# NOP5-2 Probable nucleolar protein 5-2 in Arabidopsis thaliana

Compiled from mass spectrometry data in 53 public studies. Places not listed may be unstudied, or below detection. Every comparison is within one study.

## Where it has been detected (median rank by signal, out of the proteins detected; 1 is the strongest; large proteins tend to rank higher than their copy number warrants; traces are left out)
mature pollen	no. 220 of 3700 (1 study)
cell suspension culture	no. 300 of 4800 (1 study)
embryo	no. 320 of 1900 (1 study)
cultured cells	no. 450 of 3500 (3 studies, 360 to 520)
seed	no. 1400 of 7800 (1 study)
root	no. 1200 of 5700 (6 studies, 470 to 3900)
whole plant	no. 1400 of 4600 (5 studies, 890 to 3000)
shoot	no. 1400 of 4100 (4 studies, 590 to 3400)
seedling	no. 1400 of 4100 (16 studies, middle half 950 to 1800)
leaf	no. 1400 of 2900 (6 studies, 1000 to 2600)
seedling (Arabidopsis thaliana with Actinacidiphila bryophytorum)	no. 1600 of 2400 (1 study)
seedling (Arabidopsis thaliana with Actinacidiphila cocklensis)	no. 1600 of 2400 (1 study)
rosette	no. 2100 of 3800 (3 studies, 620 to 2300)

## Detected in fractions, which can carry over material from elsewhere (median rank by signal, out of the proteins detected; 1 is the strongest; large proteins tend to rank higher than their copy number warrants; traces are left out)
inflorescence, nuclei-enriched extract	no. 61 of 3200 (1 study)
leaf nuclei, nuclear extract	no. 70 of 1600 (1 study)
root, plasma membrane	no. 160 of 4800 (1 study)
cell suspension culture, soluble fraction	no. 460 of 6000 (1 study)
leaf, cell wall	no. 370 of 2300 (1 study)
cultured cells, clathrin-coated vesicles	no. 510 of 3400 (1 study)
shoot, thylakoids	no. 450 of 2600 (1 study)
chloroplasts	no. 860 of 3700 (1 study)
seed, monosomes	no. 1700 of 6300 (1 study)
seed, polysomes	no. 1900 of 6400 (1 study)

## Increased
leaves of 28-day-old Arabidopsis thaliana plants | pNHP1 line vs wild type | 1.6x (n=3)
seeds of Arabidopsis thaliana accession Col-0 | imbibed (48 h) vs after-ripened seeds, monosomal fraction | 3x (n=3)
seeds of Arabidopsis thaliana accession Col-0 | imbibed (48 h) vs freshly harvested seeds, polysomal fraction | 4.7x (n=3)
whole seedlings of Arabidopsis thaliana Col-0 grown 3 days in the dark | 72 h white light vs 0 h (etiolated) | 1.7x (n=3)
rof1 rof2 double mutant Arabidopsis thaliana seedlings vs wild-type Arabidopsis thaliana seedlings | rof1 rof2 double mutant vs wild type, both at 22 °C | 1.7x (n=3)
shoots of 14-day-old Arabidopsis thaliana seedlings grown on MS Gelzan plates | proUBQ10::sfGFP-MfnG (OMY-producing) vs wild type | 1.5x (n=3)

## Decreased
seeds of Arabidopsis thaliana Col-0 | 72 h vs 48 h after imbibition | 3.7x (n=3)
seeds of Arabidopsis thaliana accession Cvi-0 vs seeds of Arabidopsis thaliana accession Col-0 | Cvi-0 vs Col-0, imbibed seeds, monosomal fraction | 4x (n=3)
seeds of Arabidopsis thaliana accession Cvi-0 vs seeds of Arabidopsis thaliana accession Col-0 | Cvi-0 vs Col-0, imbibed seeds, polysomal fraction | 3.2x (n=3)
Arabidopsis thaliana Col-0 plants | carbon starvation vs control with carbon | 2.7x (n=4)
Arabidopsis thaliana Col-0 plants | nitrogen starvation vs control with nitrogen | 2.1x (n=4)
Arabidopsis thaliana plants | carbon starvation vs control with carbon, in atg5 knockout | 13x (n=4)
Arabidopsis thaliana plants | nitrogen starvation vs control with nitrogen, in atg5 knockout | 2.8x (n=4); this study has 4 more such comparisons